TGGT1_308970 Transmembrane protein in Toxoplasma gondii

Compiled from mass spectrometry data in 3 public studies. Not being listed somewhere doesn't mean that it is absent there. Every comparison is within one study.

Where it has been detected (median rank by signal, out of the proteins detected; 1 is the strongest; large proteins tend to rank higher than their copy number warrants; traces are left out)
cultured cells	#990 of 2600 (1 study)
tachyzoites	#2000 of 4800 (2 studies, 1700 to 2200)

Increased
iron depletion (deferoxamine) vs control, in Toxoplasma gondii GT1 tachyzoites purified from infected human foreskin fibroblast cultures: 2.4x (n=3)